# LOC100798222 – DUF3700 domain-containing protein, Glycine max [I1MEH7]

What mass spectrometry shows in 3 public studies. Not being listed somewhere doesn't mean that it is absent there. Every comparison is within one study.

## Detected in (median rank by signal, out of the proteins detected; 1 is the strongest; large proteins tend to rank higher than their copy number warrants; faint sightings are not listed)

• alternative protein food [#1000 of 4300 (1 study)]
• seed [#920 of 3500 (1 study)]
• radicle [#1700 of 3100 (1 study)]

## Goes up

• radicles of germinating soybean seeds | 50 mM CaCl2 vs water | 1.9× (n=3)